## ndrg2 Protein NDRG2 in Xenopus tropicalis

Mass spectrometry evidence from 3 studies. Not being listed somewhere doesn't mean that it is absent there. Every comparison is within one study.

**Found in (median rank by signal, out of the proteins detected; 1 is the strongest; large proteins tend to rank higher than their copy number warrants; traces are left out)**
- toe tip — rank 260 of 2300 (1 study)
- back skin — rank 360 of 2100 (1 study)
- toe tip with claw — rank 640 of 2100 (1 study)
- embryo — rank 870 of 1900 (1 study)

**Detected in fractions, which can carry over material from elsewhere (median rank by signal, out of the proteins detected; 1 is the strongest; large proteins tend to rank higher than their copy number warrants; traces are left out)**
- skin, stratum corneum — rank 230 of 1200 (1 study)

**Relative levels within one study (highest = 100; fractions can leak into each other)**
- toe tip 100, back skin 76, toe tip with claw 40

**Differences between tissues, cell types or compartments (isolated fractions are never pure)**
- clawed inner toe tips vs back skin [Xenopus tropicalis]: 1.9-fold lower (n=3)